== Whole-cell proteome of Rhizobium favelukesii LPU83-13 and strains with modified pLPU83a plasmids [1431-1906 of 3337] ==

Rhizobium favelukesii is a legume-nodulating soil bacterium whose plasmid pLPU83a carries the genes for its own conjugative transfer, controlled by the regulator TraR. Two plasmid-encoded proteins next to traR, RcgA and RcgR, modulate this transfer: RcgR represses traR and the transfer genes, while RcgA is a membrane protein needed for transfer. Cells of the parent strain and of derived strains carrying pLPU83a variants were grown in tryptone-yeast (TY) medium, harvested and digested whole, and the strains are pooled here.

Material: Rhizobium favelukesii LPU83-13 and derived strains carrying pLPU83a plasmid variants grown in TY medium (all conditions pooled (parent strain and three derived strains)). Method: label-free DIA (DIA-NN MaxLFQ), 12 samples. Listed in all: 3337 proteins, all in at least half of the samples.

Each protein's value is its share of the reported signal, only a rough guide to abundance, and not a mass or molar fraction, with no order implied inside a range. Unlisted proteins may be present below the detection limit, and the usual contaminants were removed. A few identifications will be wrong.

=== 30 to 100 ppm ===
• aapQ – General L-amino acid transport system permease protein aapQ
• abfA – Alpha-N-arabinofuranosidase
• acd – Acyl-CoA dehydrogenase domain-containing protein
• acd2 – Acyl-CoA dehydrogenase
• acpS – Holo-[acyl-carrier-protein] synthase
• actP – Copper-transporting P-type ATPase
• acvB – Virulence factor family protein
• addA – DNA 3'-5' helicase
• addB – Double-strand break repair protein AddB
• ade1 – Adenine deaminase
• aglF – Maltose transport system permease protein malF
• aglK1 – Alpha-glucoside transport ATP-binding protein AglK
• alr – Alanine racemase
• amiC – N-acetylmuramoyl-L-alanine amidase
• anmK1 – Anhydro-N-acetylmuramic acid kinase
• appF – Methionine import ATP-binding protein metN
• arcB – Ornithine cyclodeaminase
• ate – Aspartate/glutamate leucyltransferase
• bgl – Beta-glucosidase
• caiB – L-carnitine dehydratase/bile acid-inducible protein F
• catI – 3-oxoadipate CoA-transferase subunit A
• catJ – 3-oxoadipate CoA-transferase subunit B
• ccmE – Cytochrome c-type biogenesis protein CcmE
• celE – Amidohydrolase
• cheY1 – Phosphate regulon transcriptional regulatory protein phoB
• citA – Citrate synthase
• citE – Citrate lyase subunit beta
• clpS1 – ATP-dependent Clp protease adapter protein ClpS
• cmk – Cytidylate kinase
• cmoA – Carboxy-S-adenosyl-L-methionine synthase
• coaD – Phosphopantetheine adenylyltransferase
• cobA – uroporphyrinogen-III C-methyltransferase
• cobH – Precorrin-8X methylmutase
• cobJ – Precorrin-3B C(17)-methyltransferase
• cobM – Precorrin-4 C(11)-methyltransferase
• cobU – Bifunctional adenosylcobalamin biosynthesis protein
• cpaC – Pilus assembly secretion protein
• cpaD – Pilus assembly protein
• creA – Protein creA
• ctaG – Cytochrome c oxidase assembly protein CtaG
• cyoB – Ubiquinol oxidase subunit 1
• cysD1 – Sulfate adenylyltransferase subunit 2
• cysH – Adenosine 5'-phosphosulfate reductase
• cysI – Sulfite reductase (NADPH) protein
• cysJ – Uncharacterized iron-regulated membrane protein
• dac – serine-type D-Ala-D-Ala carboxypeptidase
• dadA3 – D-amino-acid dehydrogenase
• dapB1 – 4-hydroxy-tetrahydrodipicolinate reductase
• dapF – Diaminopimelate epimerase
• dctB – C4-dicarboxylate transport sensor protein
• dctD – C4-dicarboxylate transport transcriptional regulatory protein
• dfp – Coenzyme A biosynthesis bifunctional protein CoaBC
• dhaK3 – Dihydroxyacetone kinase
• djlA – DnaJ-like protein djlA
• dld – D-lactate dehydrogenase (Cytochrome)
• dnaA – Chromosomal replication initiator protein DnaA
• dnaJ5 – Molecular chaperone protein, DnaJ family
• dppB1 – Dipeptide transport system permease protein
• dskA – DnaK suppressor protein homolog
• dxs1 – 1-deoxy-D-xylulose-5-phosphate synthase
• exoP1 – Putative transmembrane succinoglycan biosynthesis transport protein
• exoW – Glycosyl transferase family protein
• exsB – 7-cyano-7-deazaguanine synthase
• exuR – Exu regulon transcriptional regulator
• fabG5 – Short chain dehydrogenase
• feuQ – histidine kinase
• flaC1 – Flagellin
• flgK – Flagellar hook-associated protein 1
• fliM – Flagellar motor switch protein fliM
• folA5 – Dihydrofolate reductase
• folC – Dihydrofolate synthase/folylpolyglutamate synthase
• folP – Dihydropteroate synthase
• ftsE – Cell division ATP-binding protein FtsE
• ftsK1 – Cell division protein
• ftsK3 – DNA translocase FtsK
• ftsW – Cell wall polymerase
• ftsX – Cell division protein
• fur – Ferric uptake regulation protein
• gatA1 – Glutamyl-tRNA amidotransferase subunit A protein
• gcd – Glucose dehydrogenase
• ggt – Glutathione hydrolase proenzyme
• gguB – Xylose transport system permease protein xylH
• glcE – Glycolate oxidase FAD binding subunit
• glnD – Bifunctional uridylyltransferase/uridylyl-removing enzyme
• glnII – Glutamine synthetase
• glnK – Nitrogen regulatory protein P-II
• glpQ – Glycerophosphoryl diester phosphodiesterase
• glxD – Ferredoxin-dependent glutamate synthase
• gno – Gluconate 5-dehydrogenase
• greB – Transcription elongation factor greA Transcript cleavage factor greA
• gumB – Putative capsule polysaccharide export protein ORF4
• gyaR1 – Putative D-2-hydroxyacid dehydrogenase protein
• GYG2 – Glycogenin-2 GN-2
• hemF – Oxygen-dependent coproporphyrinogen-III oxidase
• hisF – Imidazole glycerol phosphate synthase subunit HisF
• hisG – ATP phosphoribosyltransferase
• hisH – Imidazole glycerol phosphate synthase subunit HisH
• hisI – Phosphoribosyl-AMP cyclohydrolase
• holA – DNA polymerase III subunit delta
• ilvA1 – L-threonine dehydratase
• iolB – 5-deoxy-glucuronate isomerase
• ispA – Geranyltranstransferase
• ispE – 4-diphosphocytidyl-2-C-methyl-D-erythritol kinase
• ispH – 4-hydroxy-3-methylbut-2-enyl diphosphate reductase
• ispZ – Inner membrane-spanning protein YciB
• lacK1 – Lactose transport ATP-binding protein LacK
• lcdH – L-carnitine dehydrogenase
• lgtE – Lacto-N-neotetraose biosynthesis glycosyltransferase lgtE
• lguL – Lactoylglutathione lyase
• linC – 2,5-dichloro-2,5-cyclohexadiene-1, 4-dioldehydrogenase
• lipA3 – Lipoyl synthase
• lpcC – Mannosyltransferase
• lpsC – Glycosyltransferase 2-like domain-containing protein
• lpsD3 – Putative lipopolysaccharide core biosynthesis glycosyl transferase protein
• LPU83_0018 – Putative conserved protein
• LPU83_0033 – Protein-N(Pi)-phosphohistidine-sugarphosphotransferase
• LPU83_0050 – Putative conserved protein
• LPU83_0080 – Putative proline racemase protein
• LPU83_0149 – Putative conserved protein
• LPU83_0172 – Putative oxidoreductase protein
• LPU83_0178 – Putative oxidoreducatse protein
• LPU83_0203 – Peptide ABC transporter substrate-binding protein
• LPU83_0242 – Transcriptional regulator, CopG family
• LPU83_0249 – Secreted protein
• LPU83_0254 – Peptide ABC transporter, permease protein
• LPU83_0260 – Multidrug ABC transporter ATP-binding protein
• LPU83_0264 – Putative short-chain dehydrogenase protein
• LPU83_0299 – Putative succinyl-diaminopimelate desuccinylase protein
• LPU83_0310 – Putative hydrolase protein
• LPU83_0317 – Putative aldo/keto reductase family oxidoreductase
• LPU83_0366 – Putative conserved protein
• LPU83_0377 – Putative nucleoside-diphosphate-sugar epimerase protein
• LPU83_0383 – Putative conserved protein
• LPU83_0401 – Transcriptional regulator protein, AsnC family
• LPU83_0414 – Putative GntR family transcriptional regulator
• LPU83_0462 – Hemolysin protein
• LPU83_0474 – Putative glyoxalase protein
• LPU83_0481 – Putative conserved protein
• LPU83_0485 – Putative SAM-dependent methyltransferase
• LPU83_0489 – Lipopolysaccharide assembly protein A domain-containing protein
• LPU83_0500 – DNA recombination protein RmuC homolog
• LPU83_0690 – ATP-dependent helicase Lhr and Lhr-like helicase
• LPU83_0693 – Transglycosylase SLT domain-containing protein
• LPU83_0699 – Putative HTH-type transcriptional regulator Rv3095/MT3179
• LPU83_0700 – Transmembrane protein
• LPU83_0740 – UPF0262 protein LPU83_0740
• LPU83_0752 – Organic hydroperoxide resistance protein-like 1
• LPU83_0810 – Flagellin
• LPU83_0909 – Ribosomal RNA small subunit methyltransferase E
• LPU83_0920 – Secreted protein
• LPU83_0921 – YkuD domain-containing protein
• LPU83_0925 – Putative hydrolase of the HAD superfamily
• LPU83_0961 – Eukaryotic peptide chain release factor GTP-binding subunit ERF2
• LPU83_0987 – DUF2007 domain-containing protein
• LPU83_1010 – DUF1217 domain-containing protein
• LPU83_1019 – Enoyl-CoA hydratase
• LPU83_1029 – Deacetylase
• LPU83_1111 – HTH-type transcriptional repressor nsrR
• LPU83_1145 – DUF1579 domain-containing protein
• LPU83_1154 – Leucine-binding protein domain-containing protein
• LPU83_1187 – DUF4407 domain-containing protein
• LPU83_1191 – PhnB-like domain-containing protein
• LPU83_1204 – Uncharacterized protein
• LPU83_1243 – DUF1254 domain-containing protein
• LPU83_1252 – Stress-response A/B barrel domain-containing protein
• LPU83_1274 – Type-4 uracil-DNA glycosylase
• LPU83_1290 – Glycosyltransferase RgtA/B/C/D-like domain-containing protein
• LPU83_1294 – YCII-related domain-containing protein
• LPU83_1318 – Putative HTH-type transcriptional regulator ybbH
• LPU83_1369 – Cytokinin riboside 5'-monophosphate phosphoribohydrolase
• LPU83_1372 – (R)-citramalate synthase
• LPU83_1376 – CENP-V/GFA domain-containing protein
• LPU83_1410 – Lipopolysaccharide export system permease protein LptF
• LPU83_1447 – Transposase
• LPU83_1463 – Glycosyl transferase
• LPU83_1476 – Ubiquinol-cytochrome c reductase complex chaperone CBP3 homolog Basic FGF-repressed Zic-binding protein
• LPU83_1477 – Metal-binding protein
• LPU83_1484 – Signal peptide protein
• LPU83_1550 – Lipoprotein
• LPU83_1632 – Putative conserved protein
• LPU83_1657 – Putative conserved protein
• LPU83_1675 – Putative lipoprotein ABC transporter, ATP-binding protein
• LPU83_1780 – Putative conserved protein
• LPU83_1832 – Putative acetyltransferase protein
• LPU83_1882 – Uncharacterized protein
• LPU83_1902 – Putative conserved protein
• LPU83_1906 – Putative conserved protein
• LPU83_1916 – Putative transcriptional regulatory protein
• LPU83_1923 – Putative conserved protein
• LPU83_1942 – Putative conserved protein
• LPU83_1970 – Secreted protein
• LPU83_2016 – Putative phage major head protein
• LPU83_2050 – Short-chain dehydrogenase/reductase SDR
• LPU83_2057 – Maltose transport system permease protein malG
• LPU83_2111 – Putative transcriptional regulator protein
• LPU83_2116 – Chloride channel protein
• LPU83_2134 – Lipid A biosynthesis lauroyl acyltransferase
• LPU83_2142 – Transcriptional regulator protein, LacI family
• LPU83_2147 – Beta-mannosidase
• LPU83_2203 – Putative conserved protein
• LPU83_2232 – Putative conserved protein
• LPU83_2234 – MarR family transcriptional regulator
• LPU83_2241 – Phosphoglycolate phosphatase
• LPU83_2259 – Phosphate import ATP-binding protein pstB
• LPU83_2263 – HPt domain-containing protein
• LPU83_2269 – Signal peptide protein
• LPU83_2270 – UPF0283 membrane protein LPU83_2270
• LPU83_2296 – Bicyclomycin resistance protein Sulfonamide resistance protein
• LPU83_2317 – Leucine-specific-binding protein LS-BP
• LPU83_2318 – 4-hydroxyphenylacetate-3-hydroxylase small chain
• LPU83_2319 – ATP-dependent Clp protease ATP-binding subunit clpX
• LPU83_2359 – UPF0178 protein LPU83_2359
• LPU83_2382 – Heparan-alpha-glucosaminide N-acetyltransferase catalytic domain-containing protein
• LPU83_2391 – Ig-like domain-containing protein
• LPU83_2398 – Iron sulfur cluster assembly protein 1, mitochondrial Iron sulfur cluster scaffold protein 1
• LPU83_2406 – Putative acetyltransferase
• LPU83_2443 – Simple sugar transport system ATP-binding protein
• LPU83_2447 – ABC transporter periplasmic-binding protein ytfQ
• LPU83_2451 – Fatty acid metabolism regulator protein
• LPU83_2459 – Putative binding protein BMEII0691
• LPU83_2531 – Oxidoreductase
• LPU83_2548 – Protein COQ10 B, mitochondrial
• LPU83_2626 – Putative transposase for insertion sequence element IS701
• LPU83_2674 – Helicase HerA central domain-containing protein
• LPU83_2768 – Protein erfK/srfK
• LPU83_2773 – Putative amino-acid permease C74,04
• LPU83_2781 – NIPSNAP domain-containing protein
• LPU83_2782 – Spermidine/putrescine import ATP-binding protein potA
• LPU83_2788 – HTH-type transcriptional repressor yvoA
• LPU83_2845 – DUF427 domain-containing protein
• LPU83_2871 – Alcohol dehydrogenase GroES domain protein
• LPU83_2888 – DUF2188 domain-containing protein
• LPU83_2901 – Lectin-like protein BA14k
• LPU83_2902 – Putative hydrolase protein
• LPU83_2903 – Putative N-acetylmuramoyl-L-alanine amidase yrvJ
• LPU83_2916 – Purine nucleoside phosphorylase
• LPU83_2951 – Putative Nudix hydrolase nudL
• LPU83_2952 – DUF1285 domain-containing protein
• LPU83_2955 – Transmembrane protein
• LPU83_2956 – Glutamine amidotransferase-like domain-containing protein
• LPU83_2961 – Putative glutathione S-transferase
• LPU83_3003 – HTH-type transcriptional regulator sarZ Staphylococcal accessory regulator Z
• LPU83_3010 – Transcription regulator PadR N-terminal domain-containing protein
• LPU83_3018 – Glycoside hydrolase family 42 N-terminal domain-containing protein
• LPU83_3057 – Transglutaminase-like domain-containing protein
• LPU83_3089 – Small-conductance mechanosensitive channel
• LPU83_3122 – Membrane protein of uknown function UCP014873
• LPU83_3152 – RNA polymerase sigma factor
• LPU83_3168 – Bicarbonate transport system permease protein cmpB
• LPU83_3201 – Transmembrane protein
• LPU83_3210 – Flagellar export protein FliJ
• LPU83_3215 – Laminin subunit gamma-1 Laminin B2 chain
• LPU83_3277 – Nitronate monooxygenase
• LPU83_3306 – Organic hydroperoxide resistance transcriptional regulator
• LPU83_3319 – Glutamine cyclotransferase
• LPU83_3337 – Translation initiation factor IF-2
• LPU83_3439 – Metallophosphoesterase
• LPU83_3453 – Flavin dependant oxidoreductase
• LPU83_3481 – ATP-binding cassette, subfamily B, bacterial
• LPU83_3484 – Fumarate reductase flavoprotein subunit
• LPU83_3538 – YCII-related domain-containing protein
• LPU83_3605 – Transcriptional regulator
• LPU83_3611 – histidine kinase
• LPU83_3617 – N-acyl amino acid synthase FeeM catalytic core domain-containing protein
• LPU83_3627 – Glyoxylate/hydroxypyruvate reductase B
• LPU83_3640 – ABC transporter substrate-binding protein
• LPU83_3663 – Ribose transport system ATP-binding protein
• LPU83_3695 – Polyketide cyclase
• LPU83_3718 – ROK family protein
• LPU83_3738 – Efflux transporter, RND family, MFP subunit
• LPU83_3744 – Family 1 extracellular solute-binding protein
• LPU83_3779 – Putative conserved protein
• LPU83_3783 – SAM-dependent methyltransferase protein
• LPU83_3792 – Acetyl-CoA synthetase
• LPU83_3793 – Aldo/keto reductase
• LPU83_3799 – Glycosyl transferase family protein
• LPU83_3808 – Corrinoid adenosyltransferase
• LPU83_3834 – Putative conserved protein
• LPU83_3841 – Putative conserved protein
• LPU83_3859 – Putative cobalamin synthesis protein
• LPU83_3883 – Putative conserved protein
• LPU83_3894 – Putative transcriptional regulator protein, LysR family
• LPU83_3913 – Short-chain dehydrogenase/reductase SDR
• LPU83_3921 – Putative ATP-binding protein
• LPU83_3957 – ATP-binding component of ABC transporter
• LPU83_3963 – Putative conserved protein
• LPU83_3967 – Putative ABC transporter, ATP-binding protein
• LPU83_4008 – UPF0434 protein LPU83_4008
• LPU83_4025 – Putative oligopeptide ABC transporter, substrate-binding protein
• LPU83_4043 – FAD dependent oxidoreductase
• LPU83_4073 – Putative ABC transporter protein, ATP-binding and permease domains
• LPU83_4079 – Putative conserved protein
• LPU83_4106 – Putative L-serine/threonine dehydratase proteinit
• LPU83_4113 – Putative conserved protein
• LPU83_4120 – Putative conserved protein
• LPU83_4143 – Putative conserved protein
• LPU83_4196 – Pyridoxal phosphate homeostasis protein
• LPU83_pLPU83a_0018 – Copper-containing nitrite reductase
• LPU83_pLPU83a_0051 – Acyl-homoserine-lactone synthase
• LPU83_pLPU83a_0136 – Putative nuclease
• LPU83_pLPU83b_0172 – Putative peptide ABC transporter periplasmic-binding protein y4tO
• LPU83_pLPU83b_0275 – Uncharacterized protein
• LPU83_pLPU83b_0276 – Lipocalin-like domain-containing protein
• LPU83_pLPU83b_0307 – AbiEi antitoxin C-terminal domain-containing protein
• LPU83_pLPU83b_0308 – Nucleotidyl transferase AbiEii/AbiGii toxin family protein
• LPU83_pLPU83b_0338 – Transcriptional repressor TraM
• LPU83_pLPU83b_0373 – ROK family protein
• LPU83_pLPU83b_0415 – GntR family transcriptional regulator
• LPU83_pLPU83b_0416 – Peptide synthase
• LPU83_pLPU83b_0573 – Type 11 methyltransferase
• LPU83_pLPU83c_0010 – Antitoxin
• LPU83_pLPU83c_0026 – TetR family transcriptional regulator
• LPU83_pLPU83c_0099 – Sulfonate/nitrate/taurine transport system substrate-binding protein
• LPU83_pLPU83c_0101 – Putative HTH-type transcriptional regulator ybhD
• LPU83_pLPU83c_0111 – Putative HTH-type transcriptional regulator ydhC
• LPU83_pLPU83c_0127 – Protein tyrosine phosphatase
• LPU83_pLPU83c_0158 – Secreted protein
• LPU83_pLPU83c_0298 – Outer membrane protein beta-barrel domain-containing protein
• LPU83_pLPU83c_0353 – Antitoxin Xre/MbcA/ParS-like toxin-binding domain-containing protein
• LPU83_pLPU83c_0367 – Uxu operon regulator
• LPU83_pLPU83c_0526 – Putative ABC transporter extracellular-binding protein yurO
• LPU83_pLPU83c_0601 – Antitoxin
• LPU83_pLPU83c_0701 – Dimethylaniline monooxygenase (N-oxide forming)
• LPU83_pLPU83c_0746 – Four-carbon acid sugar kinase family protein
• LPU83_pLPU83c_0765 – Polar amino acid transport system substrate-binding protein
• LPU83_pLPU83c_0770 – HTH-type transcriptional regulator kipR Kip operon repressor protein
• LPU83_pLPU83d_0048 – ABC-type branched-chain amino acid transport system, ATPase component
• LPU83_pLPU83d_0053 – Pyruvate/2-oxoglutarate dehydrogenase complex, dihydrolipoamide dehydrogenase component
• LPU83_pLPU83d_0098 – DUF2934 domain-containing protein
• LPU83_pLPU83d_0114 – 3-oxoadipate enol-lactonase
• LPU83_pLPU83d_0120 – Metal-dependent hydrolase, beta-lactamase superfamily I
• LPU83_pLPU83d_0121 – Polysaccharide deacetylase
• LPU83_pLPU83d_0122 – Glycosyltransferase
• LPU83_pLPU83d_0126 – Adenylate cyclase
• LPU83_pLPU83d_0128 – Family 3 adenylate cyclase
• LPU83_pLPU83d_0133 – Putative glycosyl transferase
• LPU83_pLPU83d_0136 – ABC-type multidrug transport system, ATPase and permease component
• LPU83_pLPU83d_0138 – Arabinose efflux permease family protein
• LPU83_pLPU83d_0153 – Putative dehydrogenase
• LPU83_pLPU83d_0192 – Inner membrane protein ybhL
• LPU83_pLPU83d_0193 – Putative transmembrane transcriptional regulator (Anti-sigma factor)
• LPU83_pLPU83d_0208 – Oxidoreductase
• LPU83_pLPU83d_0211 – CopC domain-containing protein
• LPU83_pLPU83d_0242 – 3-hydroxyacyl-CoA dehydrogenase
• LPU83_pLPU83d_0243 – Phenylacetic acid degradation protein paaN
• LPU83_pLPU83d_0247 – Transcriptional regulator
• LPU83_pLPU83d_0312 – Cupin 2 conserved barrel domain-containing protein
• LPU83_pLPU83d_0398 – Transcriptional regulator of sugar metabolism
• LPU83_pLPU83d_0472 – Transposase
• LPU83_pLPU83d_0522 – Extracellular solute-binding protein
• LPU83_pLPU83d_0691 – Transcriptional regulator
• LPU83_pLPU83d_0725 – Putative oligopeptide ABC transporter substrate-binding protein
• LPU83_pLPU83d_0747 – Antitoxin
• LPU83_pLPU83d_0755 – Endopolygalacturonase
• LPU83_pLPU83d_0761 – Transcriptional regulator/sugar kinase
• LPU83_pLPU83d_0765 – ABC transporter substrate-binding protein
• LPU83_pLPU83d_0809 – Alpha/beta hydrolase fold-3 domain protein
• LPU83_pLPU83d_0842 – Putative oxidoreductase SSP1627
• LPU83_pLPU83d_0848 – HTH luxR-type domain-containing protein
• LPU83_pLPU83d_0939 – 3-oxoacyl-[acyl-carrier-protein] reductase
• LPU83_pLPU83d_0968 – Putative TetR family transcriptional regulatory protein
• LPU83_pLPU83d_1168 – N-acetyltransferase GCN5
• LPU83_pLPU83d_1281 – HTH-type transcriptional regulator LacI family
• LPU83_pLPU83d_1291 – ABC-type sugar transport system, periplasmic component
• LPU83_pLPU83d_1340 – Transcriptional regulator
• LPU83_pLPU83d_1348 – Uncharacterized protein
• LPU83_pLPU83d_1387 – DNA-binding domain-containing protein, AraC-type
• LPU83_pLPU83d_1393 – Diguanylate cyclase (GGDEF) domain-containing protein
• LPU83_pLPU83d_1397 – Pyruvate/2-oxoglutarate dehydrogenase complex, dihydrolipoamide acyltransferase component
• LPU83_pLPU83d_1417 – Transcriptional regulator
• LPU83_pLPU83d_1425 – Glycerophosphoryl diester phosphodiesterase
• LPU83_pLPU83d_1477 – DNA-binding transcriptional activator of the SARP family
• LPU83_pLPU83d_1497 – Glycine/D-amino acid oxidase, deaminating
• LPU83_pLPU83d_1510 – L-seryl-tRNA(Sec) selenium transferase
• LPU83_pLPU83d_1552 – Putative sugar isomerase R00627
• LPU83_pLPU83d_1558 – Calpastatin
• LPU83_pLPU83d_1576 – Beta-glucosidase-like glycosyl hydrolase
• LPU83_pLPU83d_1578 – Blue-light-activated histidine kinase
• LPU83_pLPU83d_1589 – CBS domain-containing protein
• LPU83_pLPU83d_1707 – Putative substrate-binding component of ABC transporter
• LPU83_pLPU83d_1725 – Putative short-chain dehydrogenase/reductase
• LPU83_pLPU83d_1728 – Uncharacterized protein
• LPU83_pLPU83d_1740 – Coenzyme F420-dependent NADP oxidoreductase
• LPU83_pLPU83d_1750 – Putative oxidoreductase, aryl-alcohol dehydrogenase like protein
• LPU83_pLPU83d_1796 – ABC-type sugar transport system, periplasmic component
• LPU83_pLPU83d_1822 – Putative dehydrogenase
• LPU83_pLPU83d_1833 – Uncharacterized protein
• LPU83_pLPU83d_1834 – beta-N-acetylhexosaminidase
• LPU83_pLPU83d_1859 – Sugar ABC transporter substrate-binding protein
• LPU83_pLPU83d_1868 – N-formylglutamate amidohydrolase
• LPU83_pLPU83d_1921 – Putative transcriptional regulator
• LPU83_pLPU83d_1931 – Alpha-mannosidase
• lpxC – UDP-3-O-acyl-N-acetylglucosamine deacetylase
• ltaE – L-threonine aldolase
• macB3 – Macrolide export ATP-binding/permease protein
• maf3 – dTTP/UTP pyrophosphatase
• malK7 – Maltose/maltodextrin import ATP-binding protein MalK
• mclA1 – Putative chemoreceptor y4fA Methyl-accepting chemotaxis protein
• mepA – Penicillin-insensitive murein endopeptidase
• mgtE1 – Magnesium transporter MgtE
• mnmE – tRNA modification GTPase MnmE
• moaA – GTP 3',8-cyclase
• moaB – Molybdenum cofactor biosynthesis protein B
• moaD – Molybdopterin-converting factor subunit 1 Molybdopterin synthase subunit 1
• mobA – Molybdenum cofactor guanylyltransferase
• mocA – Aldo/keto reductase
• moeB – Molybdopterin biosynthesis protein
• motA – Chemotaxis protein motA Motility protein A
• motB3 – Chemotaxis protein motB Motility protein B
• mtlK – Mannitol 2-dehydrogenase
• mutM – Formamidopyrimidine-DNA glycosylase
• mutT – NTP pyrophosphohydrolase protein
• mviN – Probable lipid II flippase MurJ
• nifS – Cysteine desulfurase
• nnrE – Bifunctional NAD(P)H-hydrate repair enzyme
• nodN – Dehydratase nodulation protein
• nrdR – Transcriptional repressor NrdR
• ntrY – histidine kinase
• nuoL – NADH dehydrogenase I subunit L
• ohr3 – Organic hydroperoxide resistance protein
• ompA1 – Inner membrane lipoprotein yiaD
• oppC – Transmembrane component of ABC transporter protein
• opuAA – Glycine betaine transport ATP-binding protein OpuAA
• ordL – Gamma-glutamylputrescine oxidase
• OXP1 – 5-oxoprolinase
• panB – 3-methyl-2-oxobutanoate hydroxymethyltransferase
• pat – Phosphinothricin acetyltransferase
• pcaF – 3-oxoadipyl-CoA thiolase
• phaC – Polyhydroxyalkanoate synthase
• pheB – Metapyrocatechase MPC
• pleD1 – Response regulator pleD
• pncB – Nicotinate phosphoribosyltransferase
• potA5 – Putative spermidine/putrescine transport system ATP-binding protein
• POX4 – Acyl-CoA dehydrogenase domain-containing protein
• ppx – exopolyphosphatase
• prdF – Proline racemase protein
• PRP2 – Repetitive proline-rich cell wall protein 2
• purK – N5-carboxyaminoimidazole ribonucleotide synthase
• purN – Phosphoribosylglycinamide formyltransferase
• queA – S-adenosylmethionine:tRNA ribosyltransferase-isomerase
• rbsK3 – Carbohydrate kinase protein
• repB1 – Putative replication protein B
• ribB – 3,4-dihydroxy-2-butanone 4-phosphate synthase
• ribD – Riboflavin biosynthesis protein RibD
• ribF – Riboflavin biosynthesis protein
• rimM – Ribosome maturation factor RimM
• rlmJ – Ribosomal RNA large subunit methyltransferase J
• rluD – Pseudouridine synthase
• rmrR – Putative TetR family transcriptional regulator
• rnr – Ribonuclease R
• rpoN – RNA polymerase sigma-54 factor
• rumA – RNA methyltransferase, TrmA family
• ruvB – Holliday junction branch migration complex subunit RuvB
• scpB – Segregation and condensation protein B
• sdhC – Succinate dehydrogenase cytochrome b556 subunit
• slyX – Protein SlyX homolog
• smc – Chromosome partition protein Smc
• smoC – Sorbitol/mannitol operon transcriptional regulator protein
• sorC – Deoxyribonucleoside regulator
• sppA – Proteinase IV protein
• sqdB – NAD-dependent epimerase/dehydratase
• stcD – Putative N-methylproline demethylase
• suhB1 – Inositol-1-monophosphatase
• surE – 5'-nucleotidase SurE
• ugpC1 – sn-glycerol-3-phosphate import ATP-binding protein UgpC
• ugpC3 – sn-glycerol-3-phosphate import ATP-binding protein UgpC
• ureC – Urease subunit alpha
• ureF – Urease accessory protein UreF
• ureX – Glutathione S-transferase protein
• uvrB – UvrABC system protein B
• vcaM – Lipid A export ATP-binding/permease protein msbA
• xseA – Exodeoxyribonuclease 7 large subunit
• xynA – Beta-xylosidase
• yegL – VWFA domain-containing protein
• yejF – Putative ABC transporter ATP-binding protein YejF
• zwf3 – Glucose-6-phosphate 1-dehydrogenase